== Metallo-beta-lactamase domain containing 1 (MBLAC1), Equus caballus [A0A9L0RT54] ==

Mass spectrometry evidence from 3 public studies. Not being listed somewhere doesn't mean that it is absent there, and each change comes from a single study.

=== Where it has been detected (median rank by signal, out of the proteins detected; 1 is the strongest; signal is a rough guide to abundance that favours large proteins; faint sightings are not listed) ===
- left atrium	rank 1600 of 2800 (2 studies, 1300 to 2000)
- right atrium	rank 1900 of 3000 (1 study)
- left ventricle	rank 1900 of 2700 (1 study)
- superficial digital flexor tendon	rank 2700 of 4600 (1 study)